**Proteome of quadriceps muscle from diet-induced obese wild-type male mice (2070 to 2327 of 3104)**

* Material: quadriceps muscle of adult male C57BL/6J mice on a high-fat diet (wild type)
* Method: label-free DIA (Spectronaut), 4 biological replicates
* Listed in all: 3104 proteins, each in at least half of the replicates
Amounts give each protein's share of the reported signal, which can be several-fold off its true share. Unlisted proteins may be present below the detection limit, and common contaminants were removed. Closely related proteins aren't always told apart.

gene name	name	abundance (ppm)	found in
Erh	Enhancer of rudimentary homolog	8.6	4/4
Irgm1	Immunity-related GTPase family M protein 1	8.6	4/4
Gpcpd1	Glycerophosphocholine phosphodiesterase GPCPD1	8.6	3/4
Dpp9	Dipeptidyl peptidase 9	8.6	4/4
Snrpd2	Small nuclear ribonucleoprotein Sm D2	8.5	3/4
Cfb	Complement factor B	8.5	4/4
Nt5c1a	Cytosolic 5'-nucleotidase 1A	8.5	4/4
Alpk3	Alpha-protein kinase 3	8.5	4/4
Mrpl43	Isoform of Q99N89, L51_S25_CI-B8 domain-containing protein	8.5	3/4
Ckap5	Cytoskeleton-associated protein 5	8.5	4/4
Clint1	Isoform of Q99KN9, Clathrin interactor 1	8.5	4/4
Sugt1	Protein SGT1 homolog	8.5	4/4
Gnb1	Guanine nucleotide-binding protein G(I)/G(S)/G(T) subunit beta-1	8.5	2/4
Acsl4	Long-chain-fatty-acid--CoA ligase 4	8.5	4/4
Rps16	Small ribosomal subunit protein uS9	8.4	4/4
Cspg4	Chondroitin sulfate proteoglycan 4	8.4	3/4
Usp10	Ubiquitin carboxyl-terminal hydrolase 10	8.4	4/4
Parp1	Isoform of P11103, Poly	8.4	4/4
Pnpla7	Patatin-like phospholipase domain-containing protein 7	8.4	3/4
Atp6v1e1	V-type proton ATPase subunit E 1	8.4	3/4
Ralb	Ras-related protein Ral-B	8.4	4/4
Them6	Protein THEM6	8.4	2/4
Uchl5	Ubiquitin carboxyl-terminal hydrolase isozyme L5	8.3	4/4
Znf207	BUB3-interacting and GLEBS motif-containing protein ZNF207	8.3	4/4
C9	Complement component C9	8.3	4/4
Cfh	Complement factor H	8.3	4/4
Fdx1	Adrenodoxin, mitochondrial	8.3	4/4
Col4a1	Collagen alpha-1(IV) chain	8.3	2/4
Hsd17b4	Peroxisomal multifunctional enzyme type 2	8.3	4/4
Mia2	Melanoma inhibitory activity protein 2	8.3	4/4
Fah	Fumarylacetoacetase	8.3	4/4
Hmgcl	Hydroxymethylglutaryl-CoA lyase, mitochondrial	8.3	4/4
Cd5l	CD5 antigen-like	8.3	4/4
Mrpl51	Large ribosomal subunit protein mL51	8.3	3/4
Golga3	Golgin subfamily A member 3	8.3	3/4
Herc1	HECT and RLD domain-containing E3 ubiquitin protein ligase family member 1	8.2	3/4
Ephx1	Epoxide hydrolase 1	8.2	4/4
Prkar2b	cAMP-dependent protein kinase type II-beta regulatory subunit	8.2	2/4
Pcbp1	Poly(rC)-binding protein 1	8.2	4/4
Comp	Cartilage oligomeric matrix protein	8.2	3/4
Lsm7	U6 snRNA-associated Sm-like protein LSm7	8.2	3/4
Mecr	Enoyl-[acyl-carrier-protein] reductase, mitochondrial	8.2	4/4
Ndrg1	Protein NDRG1	8.2	4/4
Psph	Phosphoserine phosphatase	8.2	2/4
Atp6v1b2	V-type proton ATPase subunit B, brain isoform	8.2	4/4
Ccdc85a	Coiled-coil domain-containing protein 85A	8.2	3/4
Ctnna1	Catenin alpha-1	8.2	4/4
Sf3a2	Isoform of Q62203, Splicing factor 3A subunit 2	8.2	4/4
Rmdn1	Regulator of microtubule dynamics protein 1	8.2	3/4
Jsrp1	Junctional sarcoplasmic reticulum protein 1	8.1	4/4
Ctbp1	C-terminal-binding protein 1	8.1	3/4
Fkbp4	Peptidyl-prolyl cis-trans isomerase FKBP4	8.1	4/4
Ppp6r2	Serine/threonine-protein phosphatase 6 regulatory subunit 2	8.1	4/4
Tamm41	Phosphatidate cytidylyltransferase, mitochondrial	8.1	3/4
Smu1	WD40 repeat-containing protein SMU1	8.1	3/4
Fbl	rRNA 2'-O-methyltransferase fibrillarin	8.1	4/4
Mybbp1a	Myb-binding protein 1A	8.1	4/4
Pgrmc2	Membrane-associated progesterone receptor component 2	8.1	3/4
Eif2b5	Translation initiation factor eIF2B subunit epsilon	8.1	3/4
Armc8	Armadillo repeat-containing protein 8	8	3/4
Prkaa1	5'-AMP-activated protein kinase catalytic subunit alpha-1	8	3/4
Tsg101	Tumor susceptibility gene 101 protein	8	3/4
Skic3	Superkiller complex protein 3	8	3/4
Mrpl12	Large ribosomal subunit protein bL12m	8	4/4
Mff	Mitochondrial fission factor	8	2/4
Snap29	Synaptosomal-associated protein 29	8	2/4
Dhx9	ATP-dependent RNA helicase A	8	3/4
Slc30a9	Proton-coupled zinc antiporter SLC30A9, mitochondrial	7.9	2/4
Aars1	Alanine--tRNA ligase, cytoplasmic	7.9	4/4
Agpat5	1-acyl-sn-glycerol-3-phosphate acyltransferase epsilon	7.9	4/4
Mob1b	MOB kinase activator 1B	7.9	4/4
Taok1	Serine/threonine-protein kinase TAO1	7.9	3/4
Htatip2	Protein HTATIP2	7.9	2/4
Numa1	Nuclear mitotic apparatus protein 1	7.9	4/4
Cept1	Choline/ethanolaminephosphotransferase 1	7.9	3/4
Dcaf8	DDB1- and CUL4-associated factor 8	7.9	3/4
Eif5	Eukaryotic translation initiation factor 5	7.9	4/4
Vps4b	Vacuolar protein sorting-associated protein 4B	7.9	4/4
Kcnma1	Isoform of Q08460, BK channel	7.8	2/4
Wdr43	WD repeat-containing protein 43	7.8	3/4
Tppp	Tubulin polymerization-promoting protein	7.8	3/4
Cnp	2',3'-cyclic-nucleotide 3'-phosphodiesterase	7.8	4/4
Fdps	Farnesyl pyrophosphate synthase	7.8	4/4
Scamp1	Secretory carrier-associated membrane protein 1	7.8	3/4
Rtcb	RNA-splicing ligase RtcB homolog	7.8	4/4
Snx27	Sorting nexin-27	7.8	3/4
Tmem43	Transmembrane protein 43	7.8	4/4
Ppp1r12a	Protein phosphatase 1 regulatory subunit 12A	7.7	4/4
Bcl2l13	Bcl-2-like protein 13	7.7	4/4
Acad8	Isobutyryl-CoA dehydrogenase, mitochondrial	7.7	3/4
Uprt	Uracil phosphoribosyltransferase homolog	7.7	3/4
S100a1	Isoform of P56565, Protein S100	7.7	4/4
Nefl	Neurofilament light polypeptide	7.7	4/4
Vps51	Vacuolar protein sorting-associated protein 51 homolog	7.7	4/4
Arpc4	Actin-related protein 2/3 complex subunit 4	7.7	3/4
Eif2d	Eukaryotic translation initiation factor 2D	7.7	4/4
Rabggta	Geranylgeranyl transferase type-2 subunit alpha	7.7	3/4
Plaa	Phospholipase A-2-activating protein	7.6	4/4
Pex14	Peroxisomal membrane protein PEX14	7.6	4/4
Ccdc9	Isoform of Q8VC31, Coiled-coil domain-containing protein 9	7.6	3/4
Canx	Calnexin	7.6	4/4
Brcc3	Lys-63-specific deubiquitinase BRCC36	7.6	3/4
Plgrkt	Plasminogen receptor (KT)	7.5	2/4
Ubr4	E3 ubiquitin-protein ligase UBR4	7.5	4/4
Snx9	Sorting nexin-9	7.5	4/4
Rps5	Small ribosomal subunit protein uS7	7.5	4/4
Etf1	Eukaryotic peptide chain release factor subunit 1	7.5	4/4
Klc2	Isoform of O88448, Kinesin light chain	7.5	4/4
Mcts1	Malignant T-cell-amplified sequence 1	7.5	4/4
Srsf1	Serine/arginine-rich splicing factor 1	7.5	3/4
Tom1	Target of Myb1 membrane trafficking protein	7.5	4/4
Luc7l2	Putative RNA-binding protein Luc7-like 2	7.5	4/4
Lage3	EKC/KEOPS complex subunit Lage3	7.4	3/4
Ppp2r5e	Serine/threonine-protein phosphatase 2A 56 kDa regulatory subunit epsilon isoform	7.4	3/4
Fam3c	Protein FAM3C	7.4	3/4
Khsrp	Far upstream element-binding protein 2	7.4	3/4
Aldob	Fructose-bisphosphate aldolase B	7.4	4/4
Sult1a1	Isoform of P52840, Sulfotransferase	7.4	4/4
Tsfm	Elongation factor Ts, mitochondrial	7.4	4/4
Pbdc1	Protein PBDC1	7.4	3/4
Faf1	FAS-associated factor 1	7.4	3/4
Actn1	Isoform of Q7TPR4, Alpha-actinin cytoskeletal isoform	7.4	4/4
Ate1	Arginyl-tRNA--protein transferase 1	7.4	4/4
MGI:1925941	UPF0598 protein C8orf82 homolog	7.3	2/4
Rap2b	Ras-related protein Rap-2b	7.3	2/4
Pip4k2b	Phosphatidylinositol 5-phosphate 4-kinase type-2 beta	7.3	4/4
Cand1	Cullin-associated NEDD8-dissociated protein 1	7.3	4/4
Aox1	Aldehyde oxidase 1	7.3	3/4
Usp24	Ubiquitin carboxyl-terminal hydrolase 24	7.3	4/4
Nes	Nestin	7.3	4/4
Wwc1	Protein KIBRA	7.3	3/4
Rangap1	Ran GTPase-activating protein 1	7.3	4/4
Mstn	Growth/differentiation factor 8	7.2	3/4
Atxn2l	Ataxin-2-like protein	7.2	4/4
Snx4	Sorting nexin-4	7.2	2/4
Hlf	Hepatic leukemia factor	7.2	2/4
Myg1	MYG1 exonuclease	7.2	3/4
Sema3c	Semaphorin-3C	7.2	2/4
Niban1	Protein Niban 1	7.2	4/4
Psmb4	Proteasome subunit beta type-4	7.2	3/4
Hras	GTPase HRas	7.2	4/4
Trim16	Tripartite motif-containing protein 16	7.2	4/4
Ralgapb	Ral GTPase-activating protein subunit beta	7.2	2/4
Hypk	Huntingtin-interacting protein K	7.2	2/4
Uchl1	Ubiquitin carboxyl-terminal hydrolase isozyme L1	7.2	4/4
Afg3l1	Mitochondrial inner membrane m-AAA protease component AFG3L1	7.2	4/4
Adam10	Disintegrin and metalloproteinase domain-containing protein 10	7.2	4/4
Isg15	Ubiquitin-like protein ISG15	7.2	3/4
Ube2z	Ubiquitin-conjugating enzyme E2 Z	7.1	4/4
Slc37a4	MFS domain-containing protein	7.1	2/4
Iqsec2	IQ motif and SEC7 domain-containing protein 2	7.1	2/4
Eppk1	Epiplakin	7.1	2/4
Mgmt	Methylated-DNA--protein-cysteine methyltransferase	7.1	2/4
Ulk1	Serine/threonine-protein kinase ULK1	7.1	2/4
Rps24	Small ribosomal subunit protein eS24	7.1	2/4
Ppp1r13b	Apoptosis-stimulating of p53 protein 1	7.1	2/4
Arpc3	Actin-related protein 2/3 complex subunit 3	7.1	2/4
Ubxn6	UBX domain-containing protein 6	7.1	2/4
Coq7	NADPH-dependent 3-demethoxyubiquinone 3-hydroxylase, mitochondrial	7.1	4/4
Iscu	Iron-sulfur cluster assembly enzyme ISCU	7.1	4/4
Sdhaf4	Succinate dehydrogenase assembly factor 4, mitochondrial	7.1	3/4
Pigk	GPI-anchor transamidase	7.1	3/4
Zmpste24	CAAX prenyl protease 1 homolog	7.1	3/4
Vps29	Vacuolar protein sorting-associated protein 29	7.1	4/4
Sgpl1	Sphingosine-1-phosphate lyase 1	7.1	3/4
Hdlbp	Vigilin	7	4/4
Clpx	ATP-dependent clpX-like chaperone, mitochondrial	7	4/4
Rhog	Rho-related GTP-binding protein RhoG	7	4/4
C2cd2	C2 domain-containing protein 2	7	3/4
Cnksr1	Connector enhancer of kinase suppressor of Ras 1	7	3/4
Cygb	Cytoglobin	6.9	4/4
Tatdn1	Deoxyribonuclease TATDN1	6.9	3/4
Cadm4	Cell adhesion molecule 4	6.9	3/4
Glg1	Golgi apparatus protein 1	6.9	3/4
Ece1	Endothelin-converting enzyme 1	6.9	3/4
Magt1	Dolichyl-diphosphooligosaccharide--protein glycosyltransferase subunit MAGT1	6.9	3/4
Tnrc6b	Trinucleotide repeat-containing gene 6B protein	6.9	3/4
Oxa1l	Mitochondrial inner membrane protein OXA1L	6.9	3/4
Ccdc88a	Girdin	6.9	2/4
Sytl5	Synaptotagmin-like protein 5	6.9	2/4
Rpl34	Large ribosomal subunit protein eL34	6.9	4/4
Prpf4	U4/U6 small nuclear ribonucleoprotein Prp4	6.9	3/4
Tst	Thiosulfate sulfurtransferase	6.8	4/4
Wfs1	Wolframin	6.8	4/4
Acox1	Peroxisomal acyl-coenzyme A oxidase 1	6.8	3/4
Tmx2	Thioredoxin-related transmembrane protein 2	6.8	4/4
Ssb	Lupus La protein homolog	6.8	3/4
Cdc37l1	Hsp90 co-chaperone Cdc37-like 1	6.8	4/4
Fkbp5	Peptidyl-prolyl cis-trans isomerase FKBP5	6.8	3/4
Aifm2	Ferroptosis suppressor protein 1	6.8	3/4
Msrb3	Methionine-R-sulfoxide reductase B3, mitochondrial	6.8	4/4
Clpp	ATP-dependent Clp protease proteolytic subunit, mitochondrial	6.8	2/4
Chm	Rab proteins geranylgeranyltransferase component A 1	6.8	4/4
Mfn2	Mitofusin-2	6.7	3/4
Dbnl	Drebrin-like protein	6.7	4/4
Dap3	Small ribosomal subunit protein mS29	6.7	2/4
Ccdc66	Coiled-coil domain-containing protein 66	6.7	3/4
Nudt8	Mitochondrial coenzyme A diphosphatase NUDT8	6.7	3/4
Hspa12a	Heat shock 70 kDa protein 12A	6.7	2/4
Mrpl33	Large ribosomal subunit protein bL33m	6.7	4/4
Fau	Ubiquitin-like FUBI-ribosomal protein eS30 fusion protein	6.7	2/4
Akr1c6	Estradiol 17 beta-dehydrogenase 5	6.7	4/4
Acss2	Acetyl-coenzyme A synthetase, cytoplasmic	6.7	3/4
Abhd14b	Isoform of Q8VCR7, AB hydrolase-1 domain-containing protein	6.7	3/4
Pak3	Serine/threonine-protein kinase PAK 3	6.7	4/4
Arfgap1	ADP-ribosylation factor GTPase-activating protein 1	6.6	3/4
Npc2	NPC intracellular cholesterol transporter 2	6.6	4/4
Eif2s2	Eukaryotic translation initiation factor 2 subunit 2	6.6	4/4
Synpo2	Synaptopodin-2	6.6	4/4
Lrrc57	Isoform of Q9D1G5, Leucine rich repeat containing 57	6.6	3/4
Rab5b	Ras-related protein Rab-5B	6.6	3/4
Stat5b	Signal transducer and activator of transcription 5B	6.6	4/4
Ap1b1	AP-1 complex subunit beta-1	6.6	2/4
Copg1	Coatomer subunit gamma-1	6.6	3/4
Abcb8	Mitochondrial potassium channel ATP-binding subunit	6.5	3/4
C6	Complement component C6	6.5	3/4
Afm	Afamin	6.5	3/4
Pacs2	Phosphofurin acidic cluster sorting protein 2	6.5	3/4
Apex1	DNA repair nuclease/redox regulator APEX1	6.5	3/4
Ptar1	Protein prenyltransferase alpha subunit repeat-containing 1	6.4	3/4
Fcgrt	IgG receptor FcRn large subunit p51	6.4	3/4
Stx17	Syntaxin-17	6.4	2/4
Xdh	Xanthine dehydrogenase/oxidase	6.4	4/4
Mtap	S-methyl-5'-thioadenosine phosphorylase	6.4	3/4
Neu2	Sialidase-2	6.4	3/4
Safb2	Scaffold attachment factor B2	6.4	2/4
Ppp2r5d	Isoform of Q7TNL5, Serine/threonine-protein phosphatase 2A 56 kDa regulatory subunit	6.3	2/4
Ccdc47	PAT complex subunit CCDC47	6.3	4/4
Nudt15	Nucleotide triphosphate diphosphatase NUDT15	6.3	3/4
Mgst3	Glutathione S-transferase 3, mitochondrial	6.3	3/4
Tpm4	Tropomyosin alpha-4 chain	6.3	4/4
Mboat7	Membrane-bound acylglycerophosphatidylinositol O-acyltransferase MBOAT7	6.3	4/4
Plpp1	Phospholipid phosphatase 1	6.3	3/4
Pus7	Pseudouridylate synthase 7 homolog	6.2	3/4
Rab12	Ras-related protein Rab-12	6.2	2/4
Emc7	Endoplasmic reticulum membrane protein complex subunit 7	6.2	4/4
Zfp644	Isoform of E9QA22, Zinc finger protein 644	6.2	3/4
Huwe1	E3 ubiquitin-protein ligase HUWE1	6.2	4/4
Smarca2	SWI/SNF-related matrix-associated actin-dependent regulator of chromatin subfamily A member 2	6.2	4/4
Ubap2	Ubiquitin-associated protein 2	6.2	3/4
Lgalsl	Galectin-related protein	6.2	3/4
Xirp1	Isoform of O70373, Xin actin-binding repeat-containing protein 1	6.2	4/4
Tardbp	Isoform of Q921F2, TAR DNA-binding protein 43	6.2	4/4
Synj2bp	Synaptojanin-2-binding protein	6.2	3/4
Exoc4	Exocyst complex component 4	6.2	3/4
Lamtor1	Ragulator complex protein LAMTOR1	6.2	4/4
Pdpk1	3-phosphoinositide-dependent protein kinase 1	6.1	3/4
Sacs	Sacsin	6.1	2/4
Acsl3	Fatty acid CoA ligase Acsl3	6.1	3/4
Vps26a	Vacuolar protein sorting-associated protein 26A	6.1	4/4
Pclo	Protein piccolo	6.1	3/4
Col11a1	Collagen alpha-1(XI) chain	6.1	3/4
Mrpl30	Large ribosomal subunit protein uL30m	6.1	3/4
Tefm	Transcription elongation factor, mitochondrial	6.1	4/4
Dnajb6	DnaJ homolog subfamily B member 6	6.1	4/4
Eps15	Epidermal growth factor receptor substrate 15	6.1	3/4
Rbm14	RNA-binding protein 14	6.1	4/4
Nif3l1	NIF3-like protein 1	6	2/4